# Homo sapiens FH Fumarate hydratase, mitochondrial (entries 1 to 255 of 1278)

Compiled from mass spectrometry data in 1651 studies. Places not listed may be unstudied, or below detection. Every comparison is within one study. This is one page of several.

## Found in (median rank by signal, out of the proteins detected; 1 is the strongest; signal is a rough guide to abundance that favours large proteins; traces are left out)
CHME3 cells | no. 33 of 3800 (1 study)
right ventricle myocardium | no. 30 of 2600 (1 study)
prostate tumor orthograft (Homo sapiens with Mus musculus) | no. 45 of 3000 (1 study)
2-cell embryo | no. 67 of 6100 (1 study)
germinal vesicle oocytes | no. 71 of 6000 (1 study)
blastocyst | no. 78 of 5800 (1 study)
cultured breast cell line | no. 88 of 6900 (1 study)
PEO1 cells | no. 85 of 6300 (1 study)
D283 Med cells | no. 120 of 9600 (1 study)
left atrium | no. 88 of 5300 (1 study)
heart left ventricle | no. 70 of 3100 (5 studies, 60 to 95)
LM3 cells | no. 95 of 5300 (1 study)
right atrium | no. 95 of 5200 (2 studies, 57 to 130)
interventricular septum | no. 100 of 5400 (1 study)
right atrial appendage | no. 94 of 3900 (1 study)
RPMI-8226 cells | no. 110 of 4900 (3 studies, 62 to 160)
Merkel cell carcinoma xenograft tumor (Homo sapiens with Mus musculus) | no. 160 of 11000 (1 study)
sensorimotor cortex | no. 88 of 3200 (1 study)
kidney tubulointerstitium | no. 130 of 6800 (1 study)
soleus muscle | no. 110 of 4700 (2 studies, 110 to 120)
KMS-34 cells | no. 120 of 4700 (1 study)
IMR-90 cells | no. 150 of 7500 (1 study)
middle temporal gyrus | no. 100 of 3200 (1 study)
WM239A cells | no. 150 of 7200 (1 study)
Hep3B2.1-7 cells | no. 150 of 6600 (1 study)
occipital artery | no. 120 of 4200 (1 study)
TT cells | no. 170 of 8100 (1 study)
glioblastoma stem cells | no. 110 of 2900 (2 studies, 84 to 130)
SIG-M5 cells | no. 150 of 5800 (1 study)
breast cell lines | no. 97 of 2300 (1 study)
epithelial cells | no. 110 of 2900 (1 study)
myospheres | no. 100 of 2500 (1 study)
left ventricle | no. 150 of 5000 (5 studies, 68 to 180)
SCaBER cells | no. 150 of 5400 (1 study)
left ventricle myocardium | no. 110 of 2700 (3 studies, 28 to 300)
MM.1S cells | no. 160 of 5600 (8 studies, middle half 140 to 240)
Huh7 cells (Homo sapiens with MERS coronavirus) | no. 180 of 6900 (1 study)
primary hepatocytes | no. 150 of 4900 (3 studies, 130 to 160)
oocytes | no. 94 of 1900 (1 study)
T-ALL cells | no. 190 of 7500 (1 study)
cardiac organoids | no. 160 of 5200 (2 studies, 120 to 200)
SKM-1 cells | no. 170 of 6000 (1 study)
Ewing sarcoma cells | no. 200 of 7300 (1 study)
SNU-423 cells | no. 190 of 6600 (1 study)
BT-20 cells | no. 180 of 6000 (2 studies, 140 to 230)
Ewing sarcoma xenograft tumors (Homo sapiens with Mus musculus) | no. 180 of 5600 (1 study)
KM12L4a cells | no. 180 of 5600 (1 study)
OCI-AML5 cells | no. 190 of 5900 (1 study)
proximal tubular epithelial cells | no. 200 of 6400 (1 study)
LNCaP cells | no. 170 of 5000 (8 studies, middle half 100 to 310)
UPMD2 cells | no. 140 of 3200 (1 study)
hippocampal graft (Homo sapiens with Mus musculus) | no. 220 of 7600 (1 study)
liver | no. 170 of 4700 (21 studies, middle half 120 to 210)
stem cell-derived cardiomyocyte aggregates | no. 160 of 4000 (1 study)
22Rv1 cells | no. 180 of 5100 (9 studies, middle half 140 to 230)
heart | no. 130 of 2400 (6 studies, 69 to 220)
temporal artery | no. 170 of 4200 (1 study)
premotor cortex | no. 160 of 3700 (1 study)
organotypic epidermis | no. 210 of 6700 (1 study)
GP2d cells | no. 210 of 6200 (1 study)
retinal pigment epithelium | no. 220 of 7100 (1 study)
hepatocytes | no. 160 of 3500 (7 studies, 96 to 200)
OE19 cells | no. 150 of 3200 (1 study)
MD55A3 cells | no. 240 of 7700 (1 study)
T2 cells | no. 180 of 4700 (1 study)
OVSAHO cells | no. 190 of 5000 (1 study)
cardiac microtissue | no. 160 of 3300 (1 study)
MM6 cells | no. 210 of 5900 (1 study)
BT12 cells | no. 130 of 2400 (1 study)
LNCaP AI cells | no. 230 of 6700 (1 study)
hTERT-BJ-5ta fibroblasts | no. 140 of 2300 (1 study)
KCNR cells | no. 260 of 8700 (1 study)
iPSC-derived midbrain progenitor cells | no. 230 of 6700 (1 study)
SW1463 cells | no. 260 of 8600 (1 study)
adrenal medulla | no. 140 of 2400 (1 study)
patient-derived glioblastoma cells | no. 180 of 4100 (1 study)
pericytes (Homo sapiens with Severe acute respiratory syndrome coronavirus 2) | no. 230 of 6500 (1 study)
BeWo b30 cells | no. 180 of 4000 (1 study)
acute myeloid leukemia cells | no. 190 of 4300 (1 study)
PC-3 cells | no. 220 of 5800 (10 studies, middle half 140 to 350)
MDA-MB-468 cells | no. 220 of 5600 (5 studies, 130 to 340)
OMM2.3 cells | no. 170 of 3300 (1 study)
pancreatic neuroendocrine neoplasm | no. 240 of 7000 (1 study)
Calu-3 cells | no. 250 of 7400 (2 studies, 170 to 330)
OECM-1 cells | no. 240 of 6700 (1 study)
QH cells | no. 170 of 3500 (1 study)
ML-2 cells | no. 220 of 5800 (1 study)
OV81.2 cells | no. 250 of 7200 (1 study)
LS1034 cells | no. 260 of 7900 (1 study)
EOL-1 cells | no. 230 of 5900 (1 study)
iPSC-derived neuronal cells | no. 260 of 7600 (1 study)
pericytes | no. 240 of 6500 (1 study)
KM12SM cells | no. 250 of 6700 (1 study)
brown adipocytes | no. 170 of 3100 (1 study)
cerebellar cortex | no. 120 of 1500 (1 study)
Huh7 cells (Homo sapiens with SARS coronavirus) | no. 240 of 6500 (1 study)
kidney cortex | no. 210 of 4600 (2 studies, 120 to 300)
iPSC-derived cardioids | no. 210 of 4600 (1 study)
OKF6/TERT1 cells | no. 200 of 4100 (1 study)
colon goblet cells | no. 250 of 6800 (1 study)
liver spheroids | no. 190 of 3700 (2 studies, 160 to 220)
low-grade serous ovarian carcinoma cell lines | no. 230 of 5500 (1 study)
lung microvascular endothelial cells | no. 210 of 4600 (1 study)
olfactory neuroepithelial cells | no. 170 of 2900 (1 study)
intrahepatic cholangiocarcinoma cell lines | no. 160 of 2700 (1 study)
OPM-2 cells | no. 280 of 8100 (1 study)
endometrium | no. 200 of 4000 (1 study)
K562 cells | no. 240 of 5900 (24 studies, middle half 180 to 300)
dentate gyrus | no. 220 of 4900 (1 study)
dermal lymphatic endothelial cells | no. 210 of 4600 (1 study)
N/TERT-1 keratinocytes | no. 260 of 6900 (1 study)
SW1990 cells | no. 260 of 7000 (1 study)
HSMM-C3 cells | no. 200 of 4100 (1 study)
left atrial appendage | no. 150 of 2200 (1 study)
valve interstitial cells | no. 280 of 7600 (1 study)
B-ALL cells | no. 140 of 1800 (1 study)
Mono-Mac-6 cells | no. 250 of 6000 (1 study)
tumor | no. 260 of 6200 (1 study)
thyroid | no. 140 of 1900 (3 studies, 140 to 770)
THP-1 macrophages (Homo sapiens with Vaccinia virus) | no. 280 of 7200 (1 study)
SNU-C5 cells (Homo sapiens with Escherichia coli) | no. 310 of 9100 (1 study)
pericytes (Homo sapiens with Human immunodeficiency virus 1 with Severe acute respiratory syndrome coronavirus 2) | no. 260 of 6500 (1 study)
KM12C cells | no. 270 of 6800 (1 study)
astrocytes (Homo sapiens with Human immunodeficiency virus 1 with Severe acute respiratory syndrome coronavirus 2) | no. 250 of 5600 (1 study)
ME-1 cells | no. 250 of 5800 (1 study)
myocardium | no. 180 of 2800 (1 study)
MNT-1 cells | no. 250 of 5800 (2 studies, 81 to 430)
fibroblasts (Homo sapiens with Human betaherpesvirus 5) | no. 280 of 6900 (1 study)
Huh7 cells (Homo sapiens with Severe acute respiratory syndrome coronavirus 2) | no. 260 of 5900 (2 studies, 240 to 280)
sperm | no. 170 of 2600 (9 studies, middle half 130 to 220)
SK-MEL-28 cells | no. 280 of 7000 (2 studies, 260 to 310)
PLB-985 cells | no. 260 of 5900 (1 study)
iPSC-derived cardiac cells | no. 280 of 6800 (1 study)
KG-1 cells | no. 260 of 6000 (1 study)
intestinal epithelial cell monolayers | no. 250 of 5500 (1 study)
cultured adipocytes | no. 260 of 6000 (1 study)
frontal cortex | no. 200 of 3500 (6 studies, 62 to 310)
MDA-MB-436 cells | no. 140 of 1600 (1 study)
cervical squamous cell carcinoma cells | no. 280 of 6300 (1 study)
gastric cancer cell lines | no. 300 of 7500 (1 study)
jejunal enterocytes | no. 270 of 6200 (1 study)
SNU-C5 cells | no. 310 of 8000 (1 study)
UT-7 cells | no. 270 of 5900 (1 study)
Mast97 cells | no. 330 of 8700 (1 study)
OCI-AML3 cells | no. 230 of 4100 (3 studies, 180 to 840)
GSC456 glioblastoma stem cells | no. 300 of 7000 (1 study)
PeTa cells | no. 220 of 3700 (1 study)
tonsil | no. 210 of 3600 (2 studies, 100 to 320)
AMO-1 cells | no. 220 of 3900 (2 studies, 190 to 260)
MCF10A cells | no. 210 of 3400 (11 studies, middle half 160 to 280)
MAST109 cells | no. 340 of 8700 (1 study)
KYSE-270 cells | no. 330 of 8300 (1 study)
BT-474 cells | no. 280 of 5800 (4 studies, 190 to 480)
OV231 cells | no. 310 of 7200 (1 study)
RS4;11 cells | no. 280 of 5800 (1 study)
NB1 cells | no. 330 of 8300 (2 studies, 230 to 440)
skin tumor | no. 300 of 6500 (1 study)
lymphoma cell lines | no. 350 of 9100 (1 study)
dorsolateral prefrontal cortex | no. 200 of 2800 (1 study)
prostate cancer cells | no. 250 of 4500 (4 studies, 230 to 590)
SD-1 cells | no. 280 of 5700 (1 study)
astrocytes (Homo sapiens with Severe acute respiratory syndrome coronavirus 2) | no. 280 of 5600 (1 study)
HFFF-TERT fibroblasts (Homo sapiens with Vaccinia virus) | no. 310 of 6900 (2 studies, 280 to 340)
pancreatic duct-like organoids | no. 270 of 5200 (2 studies, 250 to 290)
MOLT-4 cells | no. 280 of 5600 (2 studies, 270 to 290)
muscle-tendon tissue | no. 210 of 3000 (1 study)
skeletal muscle fibers | no. 180 of 2200 (7 studies, 150 to 620)
PL-21 cells | no. 290 of 5700 (1 study)
mammary xenograft tumor (Homo sapiens with Mus musculus) | no. 340 of 8100 (1 study)
451Lu cells | no. 240 of 4000 (1 study)
SeAx cells | no. 220 of 3500 (1 study)
OVCAR-3 cells | no. 330 of 7300 (3 studies, 99 to 490)
HSC-6 cells | no. 220 of 3200 (1 study)
Panc 10.05 cells | no. 280 of 5500 (1 study)
Calu-3 cells (Homo sapiens with Severe acute respiratory syndrome coronavirus 2) | no. 330 of 7400 (4 studies, 220 to 520)
fibroblasts (Homo sapiens with Murine respirovirus) | no. 330 of 7300 (1 study)
HepAD38 cells | no. 260 of 4400 (1 study)
enteroids | no. 310 of 6300 (1 study)
medulloblastoma tumor | no. 360 of 8300 (1 study)
NALM-6 cells | no. 350 of 8100 (1 study)
HFFF-TERT fibroblasts | no. 330 of 6900 (2 studies, 280 to 370)
glioma stem cells | no. 330 of 7000 (3 studies, 230 to 400)
fibroblasts (Homo sapiens with human cytomegalovirus) | no. 320 of 6600 (1 study)
KG-1a cells | no. 310 of 6000 (1 study)
transplanted colon organoids | no. 270 of 4700 (1 study)
MFM223 and MDA-MB-231 cells | no. 330 of 6900 (1 study)
1BR3-hTERT cells | no. 340 of 7400 (1 study)
NCI-H929 cells | no. 370 of 8500 (1 study)
AML cells | no. 300 of 5800 (4 studies, 160 to 410)
C-28/I2 cells | no. 250 of 3800 (1 study)
A375R cells | no. 300 of 5600 (1 study)
choroid plexus organoids | no. 320 of 6300 (1 study)
osteoblasts | no. 340 of 7100 (1 study)
RMG-1 cells | no. 200 of 2500 (1 study)
adrenal gland | no. 320 of 6300 (3 studies, 280 to 350)
1321N1 cells | no. 430 of 11000 (1 study)
RKO cells | no. 300 of 5200 (9 studies, middle half 250 to 540)
hepatocyte spheroids | no. 230 of 3200 (3 studies, 180 to 230)
MKL-1 cells (Homo sapiens with Merkel cell polyomavirus) | no. 260 of 3900 (1 study)
HFFF2 cells | no. 340 of 6700 (1 study)
cultured cancer cells | no. 380 of 8300 (1 study)
HepaRG cells | no. 200 of 2200 (3 studies, 160 to 210)
HEL cells | no. 310 of 5500 (1 study)
CA1 region of hippocampus | no. 300 of 5300 (1 study)
HCC1937 cells | no. 270 of 4100 (1 study)
HMy2.C1R cells | no. 370 of 7700 (1 study)
pancreatic cancer cell lines | no. 250 of 3500 (1 study)
peripheral blood leukemia cells | no. 320 of 5600 (3 studies, 310 to 430)
LS180 cells | no. 440 of 11000 (1 study)
T47D cells | no. 280 of 4300 (8 studies, middle half 240 to 320)
ileum | no. 250 of 3500 (1 study)
NCI-H1975 cells | no. 310 of 5500 (2 studies, 290 to 340)
PC-3 and PC-3M cells | no. 220 of 2600 (1 study)
bone marrow stromal stem cells | no. 260 of 3700 (1 study)
temporal cortex | no. 300 of 4800 (2 studies, 280 to 310)
SF188 cells | no. 220 of 2800 (1 study)
A375 cells | no. 320 of 5600 (16 studies, middle half 250 to 390)
nasal epithelium ALI culture (Homo sapiens with Severe acute respiratory syndrome coronavirus 2) | no. 280 of 4300 (1 study)
HFFF-TERT fibroblasts (Homo sapiens with human cytomegalovirus) | no. 330 of 5800 (1 study)
SCC61 cells | no. 250 of 3300 (1 study)
VL-17A cells | no. 340 of 6100 (1 study)
medulloblastoma | no. 380 of 7700 (2 studies, 340 to 420)
U-937 cells | no. 300 of 4900 (7 studies, 270 to 1800)
cerebral cortex | no. 320 of 5500 (5 studies, 260 to 700)
HAP1 cells | no. 370 of 7000 (12 studies, middle half 270 to 430)
AML blasts | no. 330 of 5800 (2 studies, 300 to 370)
adipocytes | no. 270 of 3700 (2 studies, 160 to 380)
iPSC-derived retinal pigment epithelium | no. 380 of 7600 (1 study)
A549-hACE2 cells | no. 360 of 6700 (1 study)
stem cell-derived islets | no. 300 of 4700 (1 study)
RC-K8 cells | no. 390 of 7800 (1 study)
skeletal muscle | no. 200 of 2100 (17 studies, middle half 170 to 220)
kidney | no. 230 of 2700 (10 studies, middle half 160 to 260)
iPSC-derived cardiomyocytes | no. 300 of 4600 (8 studies, middle half 150 to 460)
kidney tubules | no. 310 of 5000 (1 study)
motor cortex | no. 250 of 3000 (1 study)
PSN1 cells | no. 420 of 8900 (1 study)
MDA-MB-435 cells | no. 200 of 2000 (1 study)
Kasumi-1 cells | no. 290 of 4200 (3 studies, 280 to 1100)
THP-1 cells (Homo sapiens with Semliki Forest virus) | no. 320 of 4900 (1 study)
U1 cells (Homo sapiens with Human immunodeficiency virus 1) | no. 360 of 6400 (1 study)
CD34+ hematopoietic stem/progenitor cells | no. 380 of 7000 (1 study)
SK-BR-3 cells | no. 340 of 5600 (3 studies, 280 to 950)
cerebellum | no. 280 of 3700 (5 studies, 140 to 410)
NB4 cells | no. 320 of 4900 (2 studies)
SH-SY5Y cells | no. 380 of 7100 (16 studies, middle half 310 to 440)
granulosa cells | no. 290 of 4000 (4 studies, 140 to 830)
HEL92.1.7 cells | no. 350 of 5800 (1 study)
WaGa cells (Homo sapiens with Merkel cell polyomavirus) | no. 300 of 4200 (1 study)
tumor-associated macrophages | no. 320 of 4700 (2 studies, 230 to 400)
nasal epithelium ALI culture | no. 300 of 4300 (1 study)
UPMM3 cells | no. 260 of 3200 (1 study)
Caco-2 cells (Homo sapiens with Severe acute respiratory syndrome coronavirus 2) | no. 330 of 5100 (4 studies, 210 to 400)
Ishikawa cells | no. 340 of 5400 (2 studies, 230 to 460)
HCC827 cells | no. 310 of 4500 (2 studies, 280 to 340)